Myosin-9 (A0A480QL86) in Sus scrofa

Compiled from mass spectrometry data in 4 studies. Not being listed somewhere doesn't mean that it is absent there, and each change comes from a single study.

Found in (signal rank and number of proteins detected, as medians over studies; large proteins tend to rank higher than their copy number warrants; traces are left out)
* artery [#15 of 2100 (1 study)]
* pituitary gland [#110 of 6400 (1 study)]
* heart [#60 of 1400 (1 study)]
* small intestine submucosa [#120 of 1300 (1 study)]
* vocal fold [#190 of 1600 (1 study)]

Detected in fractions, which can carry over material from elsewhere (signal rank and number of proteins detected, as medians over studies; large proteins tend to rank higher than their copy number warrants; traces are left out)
* artery, decellularized extracellular matrix [#19 of 2400 (1 study)]